## LOC100306467 – VOC domain-containing protein in Glycine max

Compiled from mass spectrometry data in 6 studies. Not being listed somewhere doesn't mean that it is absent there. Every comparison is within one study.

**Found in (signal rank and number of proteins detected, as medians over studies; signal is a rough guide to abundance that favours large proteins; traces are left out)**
- root	no. 530 of 5500 (1 study)
- radicle	no. 610 of 3100 (1 study)
- leaf	no. 1100 of 4500 (2 studies, 990 to 1300)
- seed	no. 1700 of 3500 (1 study)
- alternative protein food	no. 2300 of 4300 (1 study)